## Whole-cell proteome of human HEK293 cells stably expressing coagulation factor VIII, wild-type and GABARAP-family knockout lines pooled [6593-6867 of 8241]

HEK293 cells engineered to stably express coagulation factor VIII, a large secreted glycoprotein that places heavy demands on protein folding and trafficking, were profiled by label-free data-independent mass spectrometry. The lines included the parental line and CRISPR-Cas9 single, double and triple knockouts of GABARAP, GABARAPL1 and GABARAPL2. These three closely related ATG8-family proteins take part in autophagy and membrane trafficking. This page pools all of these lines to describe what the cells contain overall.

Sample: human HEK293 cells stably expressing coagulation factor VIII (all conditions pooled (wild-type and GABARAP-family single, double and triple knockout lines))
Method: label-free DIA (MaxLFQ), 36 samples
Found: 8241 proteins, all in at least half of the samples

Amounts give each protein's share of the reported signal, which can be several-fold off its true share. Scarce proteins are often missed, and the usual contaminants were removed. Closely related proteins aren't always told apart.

6593. CENPP Centromere protein P	5.6 ppm
6594. STING1 Stimulator of interferon genes protein	5.6 ppm
6595. CROT Peroxisomal carnitine O-octanoyltransferase	5.6 ppm
6596. ABHD6 Monoacylglycerol lipase ABHD6	5.6 ppm
6597. AP3B2 AP-3 complex subunit beta-2	5.6 ppm
6598. ATF3 Cyclic AMP-dependent transcription factor ATF-3	5.6 ppm
6599. NEK4 Serine/threonine-protein kinase Nek4	5.6 ppm
6600. C19orf12 Protein C19orf12	5.6 ppm
6601. OSCP1 Protein OSCP1	5.6 ppm
6602. ACYP2 Acylphosphatase-2	5.6 ppm
6603. PITPNC1 Cytoplasmic phosphatidylinositol transfer protein 1	5.6 ppm
6604. STK17B Serine/threonine-protein kinase 17B	5.6 ppm
6605. PTPRG Receptor-type tyrosine-protein phosphatase gamma	5.6 ppm
6606. DNAJB2 DnaJ homolog subfamily B member 2	5.6 ppm
6607. PPM1H Protein phosphatase 1H	5.6 ppm
6608. ZBED4 Zinc finger BED domain-containing protein 4	5.6 ppm
6609. WWP2 NEDD4-like E3 ubiquitin-protein ligase WWP2	5.6 ppm
6610. CD9 CD9 antigen	5.6 ppm
6611. RTN1 Reticulon-1	5.6 ppm
6612. VMA12 Vacuolar ATPase assembly protein VMA12	5.6 ppm
6613. TESC Calcineurin B homologous protein 3	5.6 ppm
6614. TERF1 Telomeric repeat-binding factor 1	5.6 ppm
6615. HEATR5A HEAT repeat-containing protein 5A	5.6 ppm
6616. GJA1 Gap junction alpha-1 protein	5.5 ppm
6617. NUFIP1 FMR1-interacting protein NUFIP1	5.5 ppm
6618. RBM20 RNA-binding protein 20	5.5 ppm
6619. DNAJC16 DnaJ homolog subfamily C member 16	5.5 ppm
6620. RAB3IP Rab-3A-interacting protein	5.5 ppm
6621. PRDM15 PR domain zinc finger protein 15	5.5 ppm
6622. TMEM35B Transmembrane protein 35B	5.5 ppm
6623. RLIM E3 ubiquitin-protein ligase RLIM	5.5 ppm
6624. TMEM167B Protein kish-B	5.5 ppm
6625. TFPT TCF3 fusion partner	5.5 ppm
6626. FOXO1 Forkhead box protein O1	5.5 ppm
6627. MOB3A MOB kinase activator 3A	5.5 ppm
6628. PIGW Glucosaminyl-phosphatidylinositol-acyltransferase PIGW	5.5 ppm
6629. ZRSR2 U2 small nuclear ribonucleoprotein auxiliary factor 35 kDa subunit-related protein 2	5.5 ppm
6630. HOMER3 Homer protein homolog 3	5.5 ppm
6631. FERRY3 Ferry endosomal RAB5 effector complex subunit 3	5.5 ppm
6632. LARP6 La-related protein 6	5.5 ppm
6633. SESN3 Sestrin-3	5.5 ppm
6634. APOBEC3F DNA dC->dU-editing enzyme APOBEC-3F	5.5 ppm
6635. CDT1 DNA replication factor Cdt1	5.5 ppm
6636. LIMCH1 LIM and calponin homology domains-containing protein 1	5.5 ppm
6637. CTIF CBP80/20-dependent translation initiation factor	5.5 ppm
6638. VPS41 Vacuolar protein sorting-associated protein 41 homolog	5.5 ppm
6639. ADIPOR1 Adiponectin receptor protein 1	5.5 ppm
6640. SELENOH Selenoprotein H	5.5 ppm
6641. CDR2L Cerebellar degeneration-related protein 2-like	5.5 ppm
6642. NHSL3 NHS-like protein 3	5.5 ppm
6643. TGFBR1 TGF-beta receptor type-1	5.5 ppm
6644. SENP5 Sentrin-specific protease 5	5.5 ppm
6645. BLTP3B Bridge-like lipid transfer protein family member 3B	5.5 ppm
6646. FGFR1 Fibroblast growth factor receptor 1	5.5 ppm
6647. DOT1L Histone-lysine N-methyltransferase, H3 lysine-79 specific	5.5 ppm
6648. FBXO42 F-box only protein 42	5.5 ppm
6649. ABCC10 ATP-binding cassette sub-family C member 10	5.5 ppm
6650. YAE1 Protein YAE1 homolog	5.4 ppm
6651. VPS37A Vacuolar protein sorting-associated protein 37A	5.4 ppm
6652. MARK1 Serine/threonine-protein kinase MARK1	5.4 ppm
6653. GKAP1 G kinase-anchoring protein 1	5.4 ppm
6654. ADNP2 Activity-dependent neuroprotector homeobox protein 2	5.4 ppm
6655. SAV1 Protein salvador homolog 1	5.4 ppm
6656. NANP N-acylneuraminate-9-phosphatase	5.4 ppm
6657. BAG1 BAG family molecular chaperone regulator 1	5.4 ppm
6658. HPCAL4 Hippocalcin-like protein 4	5.4 ppm
6659. MGARP Protein MGARP	5.4 ppm
6660. CEP250 Centrosome-associated protein CEP250	5.4 ppm
6661. CACHD1 VWFA and cache domain-containing protein 1	5.4 ppm
6662. GLCCI1 Glucocorticoid-induced transcript 1 protein	5.4 ppm
6663. BBS2 BBSome complex member BBS2	5.4 ppm
6664. SVIP Small VCP/p97-interacting protein	5.4 ppm
6665. SPG11 Spatacsin	5.4 ppm
6666. PRKD1 Serine/threonine-protein kinase D1	5.4 ppm
6667. HTD2 Hydroxyacyl-thioester dehydratase type 2, mitochondrial	5.4 ppm
6668. CCDC186 Coiled-coil domain-containing protein 186	5.4 ppm
6669. SPOP Speckle-type POZ protein	5.4 ppm
6670. MYO9A Unconventional myosin-IXa	5.4 ppm
6671. KIAA0586 Protein TALPID3	5.4 ppm
6672. TBC1D9 TBC1 domain family member 9	5.4 ppm
6673. ANKRD11 Ankyrin repeat domain-containing protein 11	5.4 ppm
6674. SPIRE1 Protein spire homolog 1	5.4 ppm
6675. FGF2 Fibroblast growth factor 2	5.4 ppm
6676. GSKIP GSK3B-interacting protein	5.4 ppm
6677. CLEC16A Protein CLEC16A	5.4 ppm
6678. ARL10 ADP-ribosylation factor-like protein 10	5.4 ppm
6679. TCF3 Transcription factor E2-alpha	5.4 ppm
6680. ANKRD49 Ankyrin repeat domain-containing protein 49	5.4 ppm
6681. RCAN3 Calcipressin-3	5.4 ppm
6682. C2CD3 C2 domain-containing protein 3	5.3 ppm
6683. KHNYN Protein KHNYN	5.3 ppm
6684. CD46 Membrane cofactor protein	5.3 ppm
6685. TMEM161B Transmembrane protein 161B	5.3 ppm
6686. MED7 Mediator of RNA polymerase II transcription subunit 7	5.3 ppm
6687. RMI1 RecQ-mediated genome instability protein 1	5.3 ppm
6688. NFAT5 Nuclear factor of activated T-cells 5	5.3 ppm
6689. TAP2 Antigen peptide transporter 2	5.3 ppm
6690. TWNK Twinkle mtDNA helicase	5.3 ppm
6691. CLN8 Protein CLN8	5.3 ppm
6692. PODXL2 Podocalyxin-like protein 2	5.3 ppm
6693. SLC25A40 Mitochondrial glutathione transporter SLC25A40	5.3 ppm
6694. SUMF1 Formylglycine-generating enzyme	5.3 ppm
6695. TDRP Testis development-related protein	5.3 ppm
6696. NFIC Nuclear factor 1 C-type	5.3 ppm
6697. SHROOM1 Protein Shroom1	5.3 ppm
6698. FOXP4 Forkhead box protein P4	5.3 ppm
6699. ADGRL3 Adhesion G protein-coupled receptor L3	5.3 ppm
6700. ASAP1 Arf-GAP with SH3 domain, ANK repeat and PH domain-containing protein 1	5.3 ppm
6701. AASDH Beta-alanine-activating enzyme	5.3 ppm
6702. BLTP3A Bridge-like lipid transfer protein family member 3A	5.3 ppm
6703. TRPM4 Transient receptor potential cation channel subfamily M member 4	5.3 ppm
6704. ZNF316 Zinc finger protein 316	5.3 ppm
6705. RNF10 E3 ubiquitin-protein ligase RNF10	5.3 ppm
6706. FBXO11 F-box only protein 11	5.3 ppm
6707. CES3 Carboxylesterase 3	5.3 ppm
6708. PLXNA2 Plexin-A2	5.3 ppm
6709. SIAE Sialate O-acetylesterase	5.3 ppm
6710. CARD19 Caspase recruitment domain-containing protein 19	5.3 ppm
6711. PLEKHG4 Puratrophin-1	5.3 ppm
6712. WDR24 GATOR2 complex protein WDR24	5.3 ppm
6713. BCAR1 Breast cancer anti-estrogen resistance protein 1	5.3 ppm
6714. RFX2 DNA-binding protein RFX2	5.3 ppm
6715. CHMP4C Charged multivesicular body protein 4c	5.3 ppm
6716. PLPP3 Phospholipid phosphatase 3	5.2 ppm
6717. XPR1 Solute carrier family 53 member 1	5.2 ppm
6718. ARHGAP44 Rho GTPase-activating protein 44	5.2 ppm
6719. STARD10 START domain-containing protein 10	5.2 ppm
6720. FHIP1B FHF complex subunit HOOK-interacting protein 1B	5.2 ppm
6721. EXO1 Exonuclease 1	5.2 ppm
6722. LIN37 Protein lin-37 homolog	5.2 ppm
6723. FBLN1 Fibulin-1	5.2 ppm
6724. KLHL18 Kelch-like protein 18	5.2 ppm
6725. ACBD7 Acyl-CoA-binding domain-containing protein 7	5.2 ppm
6726. PRR12 Proline-rich protein 12	5.2 ppm
6727. PRKCQ Protein kinase C theta type	5.2 ppm
6728. ZNF552 Zinc finger protein 552	5.2 ppm
6729. SLC38A7 Sodium-coupled neutral amino acid transporter 7	5.2 ppm
6730. FBXW5 F-box/WD repeat-containing protein 5	5.2 ppm
6731. PUSL1 tRNA pseudouridine synthase-like 1	5.2 ppm
6732. ARSK Arylsulfatase K	5.2 ppm
6733. SINHCAF SIN3-HDAC complex-associated factor	5.2 ppm
6734. PCGF6 Polycomb group RING finger protein 6	5.2 ppm
6735. KIRREL1 Kin of IRRE-like protein 1	5.2 ppm
6736. PIK3CB Phosphatidylinositol 4,5-bisphosphate 3-kinase catalytic subunit beta isoform	5.2 ppm
6737. ZNHIT3 Zinc finger HIT domain-containing protein 3	5.2 ppm
6738. SERPINF1 Pigment epithelium-derived factor	5.2 ppm
6739. SLC19A1 Reduced folate transporter	5.1 ppm
6740. ATL1 Atlastin-1	5.1 ppm
6741. FOXC1 Forkhead box protein C1	5.1 ppm
6742. MCC Colorectal mutant cancer protein	5.1 ppm
6743. CENATAC Centrosomal AT-AC splicing factor	5.1 ppm
6744. ZKSCAN1 Zinc finger protein with KRAB and SCAN domains 1	5.1 ppm
6745. ZBTB7A Zinc finger and BTB domain-containing protein 7A	5.1 ppm
6746. SYNE3 Nesprin-3	5.1 ppm
6747. URGCP Up-regulator of cell proliferation	5.1 ppm
6748. FKBPL FK506-binding protein-like	5.1 ppm
6749. SZT2 KICSTOR complex protein SZT2	5.1 ppm
6750. AIG1 Androgen-induced gene 1 protein	5.1 ppm
6751. TMCO6 Transmembrane and coiled-coil domain-containing protein 6	5.1 ppm
6752. SMIM8 Small integral membrane protein 8	5.1 ppm
6753. C4A/C4B Complement C4-A	5.1 ppm
6754. UBXN8 UBX domain-containing protein 8	5.1 ppm
6755. ADAM15 Disintegrin and metalloproteinase domain-containing protein 15	5.1 ppm
6756. TXNDC11 Thioredoxin domain-containing protein 11	5.1 ppm
6757. MTBP Mdm2-binding protein	5.1 ppm
6758. MTMR4 Phosphatidylinositol-3,5-bisphosphate 3-phosphatase MTMR4	5.1 ppm
6759. ZNF581 Zinc finger protein 581	5.1 ppm
6760. NBEAL1 Neurobeachin-like protein 1	5.1 ppm
6761. SMARCA1 SWI/SNF-related matrix-associated actin-dependent regulator of chromatin subfamily A member 1	5.1 ppm
6762. TCIRG1 V-type proton ATPase 116 kDa subunit a 3	5 ppm
6763. C2orf68 UPF0561 protein C2orf68	5 ppm
6764. PEAK1 Inactive tyrosine-protein kinase PEAK1	5 ppm
6765. FDX2 Ferredoxin-2, mitochondrial	5 ppm
6766. GORAB RAB6-interacting golgin	5 ppm
6767. CEP95 Centrosomal protein of 95 kDa	5 ppm
6768. CABIN1 Calcineurin-binding protein cabin-1	5 ppm
6769. PRKCE Protein kinase C epsilon type	5 ppm
6770. CHD6 Chromodomain-helicase-DNA-binding protein 6	5 ppm
6771. BARD1 BRCA1-associated RING domain protein 1	5 ppm
6772. ZC3H10 Zinc finger CCCH domain-containing protein 10	5 ppm
6773. AIRIM AFG2-interacting ribosome maturation factor	5 ppm
6774. WIPF1 WAS/WASL-interacting protein family member 1	5 ppm
6775. ZBTB44 Zinc finger and BTB domain-containing protein 44	5 ppm
6776. EPS8L2 Epidermal growth factor receptor kinase substrate 8-like protein 2	5 ppm
6777. GRAMD1C Protein Aster-C	5 ppm
6778. PARVB Beta-parvin	5 ppm
6779. ZNF507 Zinc finger protein 507	5 ppm
6780. INTS15 Integrator complex subunit 15	5 ppm
6781. CHKB Choline/ethanolamine kinase	5 ppm
6782. PLEKHA8 Pleckstrin homology domain-containing family A member 8	5 ppm
6783. FRMD8 FERM domain-containing protein 8	5 ppm
6784. PLEKHO2 Pleckstrin homology domain-containing family O member 2	5 ppm
6785. CYLD Ubiquitin carboxyl-terminal hydrolase CYLD	5 ppm
6786. ATP13A3 Polyamine-transporting ATPase 13A3	5 ppm
6787. ITGA1 Integrin alpha-1	5 ppm
6788. R3HCC1L Coiled-coil domain-containing protein R3HCC1L	5 ppm
6789. AP5M1 AP-5 complex subunit mu-1	5 ppm
6790. ERBB2 Receptor tyrosine-protein kinase erbB-2	5 ppm
6791. BLTP1 Bridge-like lipid transfer protein family member 1	5 ppm
6792. UTP23 rRNA-processing protein UTP23 homolog	5 ppm
6793. PPM1E Protein phosphatase 1E	5 ppm
6794. GGNBP2 Gametogenetin-binding protein 2	5 ppm
6795. SFMBT1 Scm-like with four MBT domains protein 1	5 ppm
6796. APPL2 DCC-interacting protein 13-beta	5 ppm
6797. TRAPPC9 Trafficking protein particle complex subunit 9	5 ppm
6798. HSPBAP1 HSPB1-associated protein 1	5 ppm
6799. TRIM5 Tripartite motif-containing protein 5	4.9 ppm
6800. ZRANB3 DNA annealing helicase and endonuclease ZRANB3	4.9 ppm
6801. SYNM Synemin	4.9 ppm
6802. MAGED4 Melanoma-associated antigen D4	4.9 ppm
6803. PRNP Major prion protein	4.9 ppm
6804. TAF11 Transcription initiation factor TFIID subunit 11	4.9 ppm
6805. FBXO4 F-box only protein 4	4.9 ppm
6806. FSTL1 Follistatin-related protein 1	4.9 ppm
6807. ATP6V1F V-type proton ATPase subunit F	4.9 ppm
6808. SLC44A2 Choline transporter-like protein 2	4.9 ppm
6809. TASOR2 Protein TASOR 2	4.9 ppm
6810. ITPRIP Inositol 1,4,5-trisphosphate receptor-interacting protein	4.9 ppm
6811. ARHGEF17 Rho guanine nucleotide exchange factor 17	4.9 ppm
6812. TM7SF3 Transmembrane 7 superfamily member 3	4.9 ppm
6813. SDC2 Syndecan-2	4.9 ppm
6814. MBOAT2 Membrane-bound glycerophospholipid O-acyltransferase 2	4.9 ppm
6815. TIGD2 Tigger transposable element-derived protein 2	4.9 ppm
6816. RNF41 E3 ubiquitin-protein ligase NRDP1	4.9 ppm
6817. LRIG2 Leucine-rich repeats and immunoglobulin-like domains protein 2	4.9 ppm
6818. RNF121 E3 ubiquitin ligase RNF121	4.9 ppm
6819. SNX11 Sorting nexin-11	4.9 ppm
6820. LZTS2 Leucine zipper putative tumor suppressor 2	4.9 ppm
6821. JMJD8 JmjC domain-containing protein 8	4.9 ppm
6822. CCNT2 Cyclin-T2	4.9 ppm
6823. HLA-DPB1 HLA class II histocompatibility antigen, DP beta 1 chain	4.9 ppm
6824. MRS2 Magnesium transporter MRS2 homolog, mitochondrial	4.8 ppm
6825. MRNIP MRN complex-interacting protein	4.8 ppm
6826. EVL Ena/VASP-like protein	4.8 ppm
6827. UPP1 Uridine phosphorylase 1	4.8 ppm
6828. CNNM2 Metal transporter CNNM2	4.8 ppm
6829. ATP7B Copper-transporting ATPase 2	4.8 ppm
6830. PPP1R13B Apoptosis-stimulating of p53 protein 1	4.8 ppm
6831. ROGDI Protein rogdi homolog	4.8 ppm
6832. EME1 Structure-specific endonuclease subunit EME1	4.8 ppm
6833. STK35 Serine/threonine-protein kinase 35	4.8 ppm
6834. LMTK2 Serine/threonine-protein kinase LMTK2	4.8 ppm
6835. PWWP2A PWWP domain-containing protein 2A	4.8 ppm
6836. ANTXR1 Anthrax toxin receptor 1	4.8 ppm
6837. ALKBH1 Nucleic acid dioxygenase ALKBH1	4.8 ppm
6838. ZNF655 Zinc finger protein 655	4.8 ppm
6839. ALAS1 5-aminolevulinate synthase, non-specific, mitochondrial	4.8 ppm
6840. ZDHHC20 Palmitoyltransferase ZDHHC20	4.8 ppm
6841. P4HTM Transmembrane prolyl 4-hydroxylase	4.8 ppm
6842. PANX1 Pannexin-1	4.8 ppm
6843. DNLZ DNL-type zinc finger protein	4.8 ppm
6844. KBTBD7 Kelch repeat and BTB domain-containing protein 7	4.8 ppm
6845. DENND11 DENN domain-containing protein 11	4.8 ppm
6846. KDM5A Lysine-specific demethylase 5A	4.8 ppm
6847. CENPK Centromere protein K	4.8 ppm
6848. PHF20L1 PHD finger protein 20-like protein 1	4.8 ppm
6849. PLEKHA3 Pleckstrin homology domain-containing family A member 3	4.7 ppm
6850. METTL8 tRNA N(3)-cytidine methyltransferase METTL8, mitochondrial	4.7 ppm
6851. RASSF2 Ras association domain-containing protein 2	4.7 ppm
6852. FAM83G Protein FAM83G	4.7 ppm
6853. SMURF2 E3 ubiquitin-protein ligase SMURF2	4.7 ppm
6854. SIMC1 SUMO-interacting motif-containing protein 1	4.7 ppm
6855. IFT46 Intraflagellar transport protein 46 homolog	4.7 ppm
6856. MYH16 Putative uncharacterized protein MYH16	4.7 ppm
6857. ABCB8 Mitochondrial potassium channel ATP-binding subunit	4.7 ppm
6858. PEX7 Peroxisomal targeting signal 2 receptor	4.7 ppm
6859. ZNRF2 E3 ubiquitin-protein ligase ZNRF2	4.7 ppm
6860. PIAS3 E3 SUMO-protein ligase PIAS3	4.7 ppm
6861. ULBP3 UL16-binding protein 3	4.7 ppm
6862. NLGN1 Neuroligin-1	4.7 ppm
6863. CALB1 Calbindin	4.7 ppm
6864. CEMIP2 Cell surface hyaluronidase CEMIP2	4.7 ppm
6865. FBXO38 F-box only protein 38	4.7 ppm
6866. MTRF1 Peptide chain release factor 1, mitochondrial	4.7 ppm
6867. PPP1R35 Protein phosphatase 1 regulatory subunit 35	4.7 ppm